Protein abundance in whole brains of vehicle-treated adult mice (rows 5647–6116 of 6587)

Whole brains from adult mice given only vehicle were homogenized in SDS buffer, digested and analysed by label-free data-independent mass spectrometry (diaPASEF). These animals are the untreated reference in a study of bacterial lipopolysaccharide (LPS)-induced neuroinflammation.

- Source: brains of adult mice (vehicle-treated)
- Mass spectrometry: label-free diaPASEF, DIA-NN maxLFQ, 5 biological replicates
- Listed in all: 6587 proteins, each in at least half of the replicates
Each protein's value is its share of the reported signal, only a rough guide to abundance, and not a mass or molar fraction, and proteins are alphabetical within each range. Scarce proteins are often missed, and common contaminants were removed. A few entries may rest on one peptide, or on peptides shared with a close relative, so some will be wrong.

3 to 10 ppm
- Aasdhppt (L-aminoadipate-semialdehyde dehydrogenase-phosphopantetheinyl transferase)
- Abca7 (ATP-binding cassette sub-family A member 7)
- Abca8b (ABC-type organic anion transporter ABCA8B)
- Abca9 (ATP-binding cassette sub-family A member 9)
- Abl1 (Tyrosine-protein kinase ABL1)
- Ada (Adenosine deaminase)
- Adat2 (tRNA-specific adenosine deaminase 2)
- Adprm (Manganese-dependent ADP-ribose/CDP-alcohol diphosphatase)
- Afm (Afamin)
- Agbl4 (Cytosolic carboxypeptidase 6)
- Aifm2 (Ferroptosis suppressor protein 1)
- Akap1 (A-kinase anchor protein 1, mitochondrial)
- Aldh3b3/Aldh3b1 (Aldehyde dehydrogenase family 3 member B3)
- Aldob (Fructose-bisphosphate aldolase B)
- Ambp (Protein AMBP)
- Ampd1 (AMP deaminase 1)
- Ankrd40 (Ankyrin repeat domain-containing protein 40)
- Ankrd44 (Serine/threonine-protein phosphatase 6 regulatory ankyrin repeat subunit B)
- Ankrd46 (Ankyrin repeat domain-containing protein 46)
- Ankrd50 (Ankyrin repeat domain 50)
- Ano8 (Anoctamin-8)
- Aox1 (Aldehyde oxidase 1)
- Apoc3 (Apolipoprotein C-III)
- Arfgap3 (ADP-ribosylation factor GTPase-activating protein 3)
- Arfrp1 (ADP-ribosylation factor-related protein 1)
- Arhgap27 (Rho GTPase-activating protein 27)
- Arhgef25 (Rho guanine nucleotide exchange factor 25)
- Arhgef40 (Rho guanine nucleotide exchange factor 40)
- Arl6ip4 (ADP-ribosylation factor-like protein 6-interacting protein 4)
- Asf1a (Histone chaperone ASF1A)
- Asic1 (Acid-sensing ion channel 1)
- Atg2a (Autophagy-related protein 2 homolog A)
- Atn1 (Atrophin-1)
- Atp11c (Phospholipid-transporting ATPase 11C)
- Atpaf2 (ATP synthase mitochondrial F1 complex assembly factor 2)
- Aup1 (Lipid droplet-regulating VLDL assembly factor AUP1)
- Axl (Tyrosine-protein kinase receptor UFO)
- Bag3 (BAG family molecular chaperone regulator 3)
- Bbs2 (BBSome complex member BBS2)
- Bicd1 (Protein bicaudal D homolog 1)
- Bloc1s4 (Biogenesis of lysosome-related organelles complex 1 subunit 4)
- Borcs6 (BLOC-1-related complex subunit 6)
- Brap (BRCA1-associated protein)
- C1ql2/C1ql3 (Complement C1q-like protein 2)
- C1qtnf5 (Complement C1q tumor necrosis factor-related protein 5)
- C2cd2 (C2 domain-containing protein 2)
- C5 (Complement C5)
- C8b (Complement component C8 beta chain)
- Cacnb1 (Voltage-dependent L-type calcium channel subunit beta-1)
- Caps2 (Calcyphosin-2)
- Carns1 (Carnosine synthase 1)
- Cbln4 (Cerebellin-4)
- Ccdc149 (Coiled-coil domain containing 149)
- Ccdc92b (Coiled-coil domain containing 92B)
- Ccp110 (Centriolar coiled-coil protein of 110 kDa)
- Ccsap (Centriole, cilia and spindle-associated protein)
- Cct6b (T-complex protein 1 subunit zeta-2)
- Cd151 (CD151 antigen)
- Cd180 (CD180 antigen)
- Cd2bp2 (CD2 antigen cytoplasmic tail-binding protein 2)
- Cd9 (CD9 antigen)
- Cdc40 (Pre-mRNA-processing factor 17)
- Cdk13 (Cyclin-dependent kinase 13)
- Cds1 (Phosphatidate cytidylyltransferase 1)
- Celf6 (CUGBP Elav-like family member 6)
- Cep41 (Centrosomal protein of 41 kDa)
- Ces1d (Carboxylesterase 1D)
- Cfap300 (Cilia- and flagella-associated protein 300)
- Chchd5 (Coiled-coil-helix-coiled-coil-helix domain-containing protein 5)
- Churc1 (Protein Churchill)
- Cibar1 (CBY1-interacting BAR domain-containing protein 1)
- Ciita (MHC class II transactivator)
- Clcc1 (Chloride channel CLIC-like protein 1)
- Clcn7 (H(+)/Cl(-) exchange transporter 7)
- Cmc2 (COX assembly mitochondrial protein 2 homolog)
- Cmc4 (Cx9C motif-containing protein 4)
- Cnot2 (CCR4-NOT transcription complex subunit 2)
- Commd6 (COMM domain-containing protein 6)
- Coq10b (Coenzyme Q-binding protein COQ10 homolog B, mitochondrial)
- Crabp2 (Cellular retinoic acid-binding protein 2)
- Creb1 (Cyclic AMP-responsive element-binding protein 1)
- Creg2 (Protein CREG2)
- Crhbp (Corticotropin-releasing factor-binding protein)
- Ctdsp1 (Carboxy-terminal domain RNA polymerase II polypeptide A small phosphatase 1)
- Ctnnbl1 (Beta-catenin-like protein 1)
- Ctsc (Dipeptidyl peptidase 1)
- Ctsl (Procathepsin L)
- Cttnbp2nl (CTTNBP2 N-terminal-like protein)
- Cwf19l1 (CWF19-like protein 1)
- Dab2 (Disabled homolog 2)
- Dcp1a (mRNA-decapping enzyme 1A)
- Ddr1 (Epithelial discoidin domain-containing receptor 1)
- Ddx18 (ATP-dependent RNA helicase DDX18)
- Ddx41 (Probable ATP-dependent RNA helicase DDX41)
- Degs1 (Sphingolipid delta(4)-desaturase DES1)
- Dffa (DNA fragmentation factor subunit alpha)
- Dhtkd1 (2-oxoadipate dehydrogenase complex component E1)
- Dhx32 (Putative pre-mRNA-splicing factor ATP-dependent RNA helicase DHX32)
- Dnajb14 (DnaJ homolog subfamily B member 14)
- Dnajc17 (DnaJ homolog subfamily C member 17)
- Dnajc28 (DnaJ homolog subfamily C member 28)
- Dock11 (Dedicator of cytokinesis protein 11)
- Dph7 (Diphthine methyltransferase)
- Dvl1 (Segment polarity protein dishevelled homolog DVL-1)
- Dync2i2 (Cytoplasmic dynein 2 intermediate chain 2)
- Dynll2 (Dynein light chain 2, cytoplasmic)
- Eif1ad13 (Eukaryotic translation initiation factor 4C)
- Eif2s3y (Eukaryotic translation initiation factor 2 subunit 3, Y-linked)
- Eif4enif1 (Eukaryotic translation initiation factor 4E transporter)
- Elapor2 (Endosome/lysosome-associated apoptosis and autophagy regulator family member 2)
- Eloa (Elongin-A)
- Emb (Embigin)
- Emc8 (ER membrane protein complex subunit 8)
- Eml5 (Echinoderm microtubule-associated protein-like 5)
- Engase (Cytosolic endo-beta-N-acetylglucosaminidase)
- Enpp1 (Ectonucleotide pyrophosphatase/phosphodiesterase family member 1)
- Entpd3 (Ectonucleoside triphosphate diphosphohydrolase 3)
- Erf (ETS domain-containing transcription factor ERF)
- Ero1b (ERO1-like protein beta)
- Extl3 (Exostosin-like 3)
- F11r (Junctional adhesion molecule A)
- Fads1 (Acyl-CoA (8-3)-desaturase)
- Fads3 (Fatty acid desaturase 3)
- Fam107b (Protein FAM107B)
- Fam184a (Family with sequence similarity 184, member A)
- Fam193a (Protein FAM193A)
- Fam50a (Protein FAM50A)
- Fam8a1 (Family with sequence similarity 8, member A1)
- Far1 (Fatty acyl-CoA reductase 1)
- Fbxo33 (F-box only protein 33)
- Fdft1 (Squalene synthase)
- Fer (Tyrosine-protein kinase Fer)
- Fgd2 (FYVE, RhoGEF and PH domain-containing protein 2)
- Fgd4 (FYVE, RhoGEF and PH domain-containing protein 4)
- Fgf1 (Fibroblast growth factor 1)
- Fgfr3 (Fibroblast growth factor receptor 3)
- Fkbpl (FK506-binding protein-like)
- Flcn (Folliculin)
- Flrt1 (Leucine-rich repeat transmembrane protein FLRT1)
- Fra10ac1 (Protein FRA10AC1 homolog)
- Frmd5 (FERM domain-containing protein 5)
- Frmpd3 (FERM and PDZ domain containing 3)
- Fyttd1 (UAP56-interacting factor)
- Gabpa (GA-binding protein alpha chain)
- Gabra2/Gabra3/Gabra1/… (Gamma-aminobutyric acid receptor subunit alpha-2)
- Gbp3 (Guanylate-binding protein 3)
- Ggh (Gamma-glutamyl hydrolase)
- Ggt5 (Glutathione hydrolase 5 proenzyme)
- Ghdc (GH3 domain-containing protein)
- Glipr2 (Golgi-associated plant pathogenesis-related protein 1)
- Gnl3l (Guanine nucleotide-binding protein-like 3-like protein)
- Golga1 (Golgin subfamily A member 1)
- Golga5 (Golgin subfamily A member 5)
- Gpatch11 (G patch domain-containing protein 11)
- Gpkow (G-patch domain and KOW motifs-containing protein)
- Gpr155 (Lysosomal cholesterol signaling protein)
- Gps2 (G protein pathway suppressor 2)
- Grid2/Grid1 (Glutamate receptor ionotropic, delta-2)
- Grik2 (Glutamate receptor ionotropic, kainate 2)
- Grip2 (Glutamate receptor interacting protein 2)
- Grm4 (Metabotropic glutamate receptor 4)
- Grm8 (Metabotropic glutamate receptor 8)
- Gse1 (Genetic suppressor element 1)
- Gskip (GSK3B-interacting protein)
- Gtf2e1 (General transcription factor IIE subunit 1)
- Gtf2h4 (General transcription factor IIH subunit 4)
- Gusb (Beta-glucuronidase)
- H2-Q10 (H-2 class I histocompatibility antigen, Q10 alpha chain)
- Hacd2 (Very-long-chain (3R)-3-hydroxyacyl-CoA dehydratase 2)
- Hdac10 (Polyamine deacetylase HDAC10)
- Heatr6 (HEAT repeat-containing protein 6)
- Homer2 (Homer protein homolog 2)
- Hspg2 (Basement membrane-specific heparan sulfate proteoglycan core protein)
- Ift122 (Intraflagellar transport protein 122 homolog)
- Ift172 (Intraflagellar transport protein 172 homolog)
- Ift20 (Intraflagellar transport protein 20 homolog)
- Ift80 (Intraflagellar transport protein 80 homolog)
- Igf1r (Insulin-like growth factor 1 receptor)
- Igfbp5 (Insulin-like growth factor-binding protein 5)
- Igkc (Immunoglobulin kappa constant)
- Igsf3 (Immunoglobulin superfamily member 3)
- Il16 (Pro-interleukin-16)
- Il1rap (Interleukin-1 receptor accessory protein)
- Inip (SOSS complex subunit C)
- Ints14 (Integrator complex subunit 14)
- Ints7 (Integrator complex subunit 7)
- Kcnab3 (Voltage-gated potassium channel subunit beta-3)
- Kcnc1 (Voltage-gated potassium channel KCNC1)
- Kcnj9 (G protein-activated inward rectifier potassium channel 3)
- Kctd1 (BTB/POZ domain-containing protein KCTD1)
- Kctd9 (BTB/POZ domain-containing protein KCTD9)
- Klhdc4 (Kelch domain-containing protein 4)
- Krit1 (Krev interaction trapped protein 1)
- Lamtor2 (Ragulator complex protein LAMTOR2)
- Ldhd (Probable D-lactate dehydrogenase, mitochondrial)
- Lemd2 (LEM domain-containing protein 2)
- Lgals3bp (Galectin-3-binding protein)
- Lgals8 (Galectin-8)
- Limd2 (LIM domain-containing protein 2)
- Lipa (Lysosomal acid lipase/cholesteryl ester hydrolase)
- Lipe (Hormone-sensitive lipase)
- Lman2l (VIP36-like protein)
- Lmbrd2 (G-protein coupled receptor-associated protein LMBRD2)
- Lmntd2 (Lamin tail domain-containing protein 2)
- Lonrf2 (LON peptidase N-terminal domain and ring finger 2)
- Lrrc14 (Leucine-rich repeat-containing protein 14)
- Lrrc24 (Leucine-rich repeat-containing protein 24)
- Lrrn1 (Leucine-rich repeat neuronal protein 1)
- Lrrtm2 (Leucine-rich repeat transmembrane neuronal protein 2)
- Lrrtm4 (Leucine-rich repeat transmembrane neuronal protein 4)
- Lurap1 (Leucine rich adaptor protein 1)
- Lyn (Tyrosine-protein kinase Lyn)
- Lztr1 (Leucine-zipper-like transcriptional regulator 1)
- Lzts3 (Leucine zipper putative tumor suppressor 3)
- Man2b2 (Epididymis-specific alpha-mannosidase)
- Map2k3 (Dual specificity mitogen-activated protein kinase kinase 3)
- Map3k13 (Mitogen-activated protein kinase kinase kinase 13)
- Map3k6 (Mitogen-activated protein kinase kinase kinase 6)
- Masp1 (Mannan-binding lectin serine protease 1)
- Mboat2 (Membrane-bound glycerophospholipid O-acyltransferase 2)
- Mcc (Mutated in colorectal cancers)
- Mdc1 (Mediator of DNA damage checkpoint protein 1)
- Mdn1 (Midasin)
- Med11 (Mediator of RNA polymerase II transcription subunit 11)
- Med23 (Mediator of RNA polymerase II transcription subunit 23)
- Med30 (Mediator of RNA polymerase II transcription subunit 30)
- Megf10 (Multiple epidermal growth factor-like domains protein 10)
- Mest (Mesoderm-specific transcript protein)
- Mfhas1 (Malignant fibrous histiocytoma-amplified sequence 1 homolog)
- Mid2 (Probable E3 ubiquitin-protein ligase MID2)
- Mnat1 (CDK-activating kinase assembly factor MAT1)
- Mpp7 (MAGUK p55 subfamily member 7)
- Mrpl13 (Large ribosomal subunit protein uL13m)
- Mrpl33 (Large ribosomal subunit protein bL33m)
- Mrpl57 (Large ribosomal subunit protein mL63)
- Mrps16 (Small ribosomal subunit protein bS16m)
- Mtg1 (Mitochondrial ribosome-associated GTPase 1)
- Mthfd2l (Bifunctional methylenetetrahydrofolate dehydrogenase/cyclohydrolase 2, mitochondrial)
- Mthfr (Methylenetetrahydrofolate reductase (NADPH))
- Mtss1 (Protein MTSS 1)
- Mtus2 (Microtubule-associated tumor suppressor candidate 2 homolog)
- Mup2 (Major urinary protein 2)
- Myd88 (Myeloid differentiation primary response protein MyD88)
- Myl6b (Myosin light chain 6B)
- Nadk (NAD kinase)
- Nat10 (RNA cytidine acetyltransferase)
- Ncoa2 (Nuclear receptor coactivator 2)
- Necab3 (N-terminal EF-hand calcium-binding protein 3)
- Nelfcd (Negative elongation factor D)
- Nfyc (Nuclear transcription factor Y subunit gamma)
- Nmnat3 (Nicotinamide/nicotinic acid mononucleotide adenylyltransferase 3)
- Nop2 (28S rRNA (cytosine-C(5))-methyltransferase)
- Notch1/Notch3 (Neurogenic locus notch homolog protein 1)
- Nt5c1a (Cytosolic 5'-nucleotidase 1A)
- Nup35 (Nucleoporin NUP35)
- Nup50 (Nuclear pore complex protein Nup50)
- Obp1a (Odorant-binding protein 1a)
- Or5d14 (Olfactory receptor)
- Orc4 (Origin recognition complex subunit 4)
- Osbpl3 (Oxysterol-binding protein-related protein 3)
- Osgep (tRNA N6-adenosine threonylcarbamoyltransferase)
- P0C913 (Overexpressed in colon carcinoma 1 protein homolog)
- P33monox (Putative monooxygenase p33MONOX)
- Pabir1 (P2R1A-PPP2R2A-interacting phosphatase regulator 1)
- Pafah2 (Platelet-activating factor acetylhydrolase 2, cytoplasmic)
- Pak1ip1 (p21-activated protein kinase-interacting protein 1)
- Pak6 (Serine/threonine-protein kinase PAK 6)
- Palmd (Palmdelphin)
- Pard6b (Partitioning defective 6 homolog beta)
- Pcdhga11 (Protocadherin gamma A11)
- Pcnx3 (Pecanex-like protein 3)
- Pdcl3 (Phosducin-like protein 3)
- Pdlim1 (PDZ and LIM domain protein 1)
- Pdp2 ([Pyruvate dehydrogenase [acetyl-transferring]]-phosphatase 2, mitochondrial)
- Pds5a (Sister chromatid cohesion protein PDS5 homolog A)
- Peak1 (Inactive tyrosine-protein kinase PEAK1)
- Pecr (Peroxisomal trans-2-enoyl-CoA reductase)
- Peli1 (E3 ubiquitin-protein ligase pellino homolog 1)
- Pex1 (Peroxisomal ATPase PEX1)
- Pex7 (Peroxisomal targeting signal 2 receptor)
- Pgpep1 (Pyroglutamyl-peptidase 1)
- Phactr3 (Phosphatase and actin regulator 3)
- Phlpp1 (PH domain leucine-rich repeat-containing protein phosphatase 1)
- Phyh (Phytanoyl-CoA dioxygenase, peroxisomal)
- Pias1 (E3 SUMO-protein ligase PIAS1)
- Pik3c2a (Phosphatidylinositol 4-phosphate 3-kinase C2 domain-containing subunit alpha)
- Pin4 (Peptidyl-prolyl cis-trans isomerase NIMA-interacting 4)
- Pkn2 (Serine/threonine-protein kinase N2)
- Pkp4 (Plakophilin-4)
- Plcg2 (1-phosphatidylinositol 4,5-bisphosphate phosphodiesterase gamma-2)
- Pld4 (5'-3' exonuclease PLD4)
- Plekhm2 (Pleckstrin homology domain-containing family M member 2)
- Plrg1 (Pleiotropic regulator 1)
- Plxdc1 (Plexin domain-containing protein 1)
- Podxl (Podocalyxin)
- Poglut3 (Protein O-glucosyltransferase 3)
- Pold1 (DNA polymerase delta catalytic subunit)
- Polr2g (DNA-directed RNA polymerase II subunit RPB7)
- Pomgnt2 (Protein O-linked-mannose beta-1,4-N-acetylglucosaminyltransferase 2)
- Porcn (Protein-serine O-palmitoleoyltransferase porcupine)
- Ppp3cc (Serine/threonine-protein phosphatase 2B catalytic subunit gamma isoform)
- Ppwd1 (Peptidylprolyl isomerase domain and WD repeat-containing protein 1)
- Pqbp1 (Polyglutamine-binding protein 1)
- Prorp (Mitochondrial ribonuclease P catalytic subunit)
- Prpf39 (Pre-mRNA-processing factor 39)
- Prrc2b (Protein PRRC2B)
- Psmg3 (Proteasome assembly chaperone 3)
- Psmg4 (Proteasome assembly chaperone 4)
- Pter (N-acetyltaurine hydrolase)
- Ptov1 (Prostate tumor-overexpressed gene 1 protein homolog)
- Ptp4a3 (Protein tyrosine phosphatase type IVA 3)
- Ptpdc1 (Protein tyrosine phosphatase domain-containing protein 1)
- Pus7 (Pseudouridylate synthase 7 homolog)
- Pusl1 (tRNA pseudouridine synthase-like 1)
- Pxn (Paxillin)
- R3hdm1 (R3H domain containing 1)
- Rab34 (Ras-related protein Rab-34)
- Rab3il1 (Guanine nucleotide exchange factor for Rab-3A)
- Rab40c (Ras-related protein Rab-40C)
- Rabif (Guanine nucleotide exchange factor MSS4)
- Rabl2 (Rab-like protein 2A)
- Rad50 (DNA repair protein RAD50)
- Raf1 (RAF proto-oncogene serine/threonine-protein kinase)
- Rasgef1a (RasGEF domain family, member 1A)
- Rasgrp1 (RAS guanyl-releasing protein 1)
- Rbbp6 (E3 ubiquitin-protein ligase RBBP6)
- Rbm10 (RNA-binding protein 10)
- Rbm22 (Pre-mRNA-splicing factor RBM22)
- Rcor1 (REST corepressor 1)
- Reln (Reelin)
- Rgma (Repulsive guidance molecule A)
- Rictor (Rapamycin-insensitive companion of mTOR)
- Rigi (Antiviral innate immune response receptor RIG-I)
- Rnaseh2b (Ribonuclease H2 subunit B)
- Rnd3 (Rho-related GTP-binding protein RhoE)
- Rnf114 (E3 ubiquitin-protein ligase RNF114)
- Rnf170 (E3 ubiquitin-protein ligase RNF170)
- Rnf181 (E3 ubiquitin-protein ligase RNF181)
- Rpgr (X-linked retinitis pigmentosa GTPase regulator)
- Rrm1 (Ribonucleoside-diphosphate reductase large subunit)
- Rtf1 (RNA polymerase-associated protein RTF1 homolog)
- Rundc3b (RUN domain-containing protein 3B)
- Rwdd2a (RWD domain-containing protein 2A)
- Rxra (Retinoic acid receptor RXR-alpha)
- S100a6 (Protein S100-A6)
- Samd4b (Protein Smaug homolog 2)
- Samd8 (Sphingomyelin synthase-related protein 1)
- Scgn (Secretagogin)
- Sco1 (Protein SCO1 homolog, mitochondrial)
- Scube1 (Signal peptide, CUB and EGF-like domain-containing protein 1)
- Sdk2 (Protein sidekick-2)
- Sec61b (Protein transport protein Sec61 subunit beta)
- Senp2 (Sentrin-specific protease 2)
- Septin10 (Septin-10)
- Serp2 (Stress-associated endoplasmic reticulum protein 2)
- Serpind1 (Heparin cofactor 2)
- Serpinf1 (Pigment epithelium-derived factor)
- Setd1a (Histone-lysine N-methyltransferase SETD1A)
- Sh2b2 (SH2B adapter protein 2)
- Sh3bp5l (SH3 domain-binding protein 5-like)
- Shc1/Shc2 (SHC-transforming protein 1)
- Shpk (Sedoheptulokinase)
- Sidt2 (SID1 transmembrane family member 2)
- Siglec1 (Sialoadhesin)
- Sike1 (Suppressor of IKBKE 1)
- Sipa1l2 (Signal-induced proliferation-associated 1-like protein 2)
- Sipa1l3 (Signal-induced proliferation-associated 1-like protein 3)
- Slc23a2 (Solute carrier family 23 member 2)
- Slc25a14 (Brain mitochondrial carrier protein 1)
- Slc25a25 (Mitochondrial adenyl nucleotide antiporter SLC25A25)
- Slc33a1 (Acetyl-coenzyme A transporter 1)
- Slc39a14 (Metal cation symporter ZIP14)
- Slc4a1ap (Solute carrier family 4 (anion exchanger), member 1, adaptor protein)
- Slc5a3 (Sodium/myo-inositol cotransporter)
- Slc7a8 (Large neutral amino acids transporter small subunit 2)
- Slfn5 (Schlafen family member 5)
- Smg5 (Nonsense-mediated mRNA decay factor SMG5)
- Smg8 (Nonsense-mediated mRNA decay factor SMG8)
- Smndc1 (Survival of motor neuron-related-splicing factor 30)
- Smpd2 (Sphingomyelin phosphodiesterase 2)
- Snrpa (U1 small nuclear ribonucleoprotein A)
- Snrpc (U1 small nuclear ribonucleoprotein C)
- Sntb1 (Beta-1-syntrophin)
- Soat1 (Sterol O-acyltransferase 1)
- Sorbs3 (Vinexin)
- Spats2l (SPATS2-like protein)
- Sppl2b (Signal peptide peptidase-like 2B)
- Sptlc2 (Serine palmitoyltransferase 2)
- Sqor (Sulfide:quinone oxidoreductase, mitochondrial)
- Ss18l1 (Calcium-responsive transactivator)
- Ssr3 (Translocon-associated protein subunit gamma)
- Stard5 (StAR-related lipid transfer protein 5)
- Stau2 (Double-stranded RNA-binding protein Staufen homolog 2)
- Stk16 (Serine/threonine-protein kinase 16)
- Stx18 (Syntaxin-18)
- Sumf2 (Inactive C-alpha-formylglycine-generating enzyme 2)
- Sybu (Syntabulin)
- Syk (Tyrosine-protein kinase SYK)
- Tanc1 (Protein TANC1)
- Tbc1d19 (TBC1 domain family, member 19)
- Tbc1d23 (TBC1 domain family member 23)
- Tbc1d8b (TBC1 domain family member 8B)
- Tbl3 (Transducin beta-like protein 3)
- TCAIM (T-cell activation inhibitor, mitochondrial)
- Tex10 (Testis-expressed protein 10)
- Tgfbi (Transforming growth factor-beta-induced protein ig-h3)
- Tha1 (L-threonine aldolase)
- Thbs4 (Thrombospondin-4)
- Thoc7 (THO complex subunit 7 homolog)
- Timm29 (Mitochondrial import inner membrane translocase subunit Tim29)
- Tlcd4 (TLC domain-containing protein 4)
- Tmcc1 (Transmembrane and coiled-coil domains protein 1)
- Tmeff2 (Tomoregulin-2)
- Tmem11 (Transmembrane protein 11, mitochondrial)
- Tmem120a (Transmembrane protein 120A)
- Tmem135 (Transmembrane protein 135)
- Tmem205 (Transmembrane protein 205)
- Tmt1a (Methyltransferase like 7A1)
- Tnfaip8l2 (Tumor necrosis factor alpha-induced protein 8-like protein 2)
- Tnk2 (Activated CDC42 kinase 1)
- Top3b (DNA topoisomerase 3-beta-1)
- Tox/Tox3/Tox4 (Thymocyte selection-associated high mobility group box protein TOX)
- Tp53bp2 (Apoptosis-stimulating of p53 protein 2)
- Tpgs1 (Tubulin polyglutamylase complex subunit 1)
- Trim33 (E3 ubiquitin-protein ligase TRIM33)
- Trmt2a (tRNA (uracil-5-)-methyltransferase homolog A)
- Tspan9 (Tetraspanin-9)
- Ttbk2 (Tau-tubulin kinase 2)
- Ttc27 (Tetratricopeptide repeat protein 27)
- Tusc1 (Tumor suppressor candidate gene 1 protein homolog)
- Txndc15 (Thioredoxin domain-containing protein 15)
- Txnrd3 (Thioredoxin reductase 3)
- Tyw5 (tRNA wybutosine-synthesizing protein 5)
- Ubap2 (Ubiquitin-associated protein 2)
- Ube2e3/Ube2e2 (Ubiquitin-conjugating enzyme E2 E3)
- Ube2f (NEDD8-conjugating enzyme UBE2F)
- Ubl5 (Ubiquitin-like protein 5)
- Ubr7 (Putative E3 ubiquitin-protein ligase UBR7)
- Ulk2 (Serine/threonine-protein kinase ULK2)
- Unc5a (Netrin receptor UNC5A)
- Unc80 (Protein unc-80 homolog)
- Unk (RING finger protein unkempt homolog)
- Upp1 (Uridine phosphorylase 1)
- Usp22/Usp27x (Ubiquitin carboxyl-terminal hydrolase 22)
- Usp34 (Ubiquitin carboxyl-terminal hydrolase 34)
- Usp45 (Ubiquitin carboxyl-terminal hydrolase 45)
- Vav3 (Guanine nucleotide exchange factor VAV3)
- Vma21 (Vacuolar ATPase assembly integral membrane protein Vma21)
- Vrk1 (Serine/threonine-protein kinase VRK1)
- Vstm2a (V-set and transmembrane domain-containing protein 2A)
- Vwa5b2 (von Willebrand factor A domain-containing protein 5B2)
- Wbp4 (WW domain-binding protein 4)
- Wdr33 (pre-mRNA 3' end processing protein WDR33)
- Wdr35 (WD repeat-containing protein 35)
- Wwc1 (Protein KIBRA)
- Xiap (E3 ubiquitin-protein ligase XIAP)
- Xxylt1 (Xyloside xylosyltransferase 1)
- Yeats4 (YEATS domain-containing protein 4)
- Ypel5 (Protein yippee-like 5)
- Zbtb7a (Zinc finger and BTB domain-containing protein 7A)
- Zc3h11a (Zinc finger CCCH domain-containing protein 11A)
- Zc3h14 (Zinc finger CCCH domain-containing protein 14)
- Zfand1 (AN1-type zinc finger protein 1)
- Zfand6 (AN1-type zinc finger protein 6)
- Zfyve28 (Lateral signaling target protein 2 homolog)
- Zfyve9 (Zinc finger FYVE domain-containing protein)
- Znf24 (Zinc finger protein 24)
- Znf771 (Zinc finger protein 771)
- Znrf1 (E3 ubiquitin-protein ligase ZNRF1)
- Znrf2 (E3 ubiquitin-protein ligase ZNRF2)